**I79_014650 Parafibromin, Cricetulus griseus**

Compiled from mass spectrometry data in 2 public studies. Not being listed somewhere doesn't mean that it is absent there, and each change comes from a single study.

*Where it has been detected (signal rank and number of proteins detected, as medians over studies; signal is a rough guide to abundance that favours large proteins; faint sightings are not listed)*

  CHO-K1GS cells: #1300 of 4700 (1 study)
  CHO-K1 cells: #1600 of 5000 (2 studies, 1500 to 1700)

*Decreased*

  stationary phase (168 h) vs exponential growth phase (96 h) [non-antibody-producing CHO-K1GS cells grown in shake-flask culture]: 1.7x (n=4)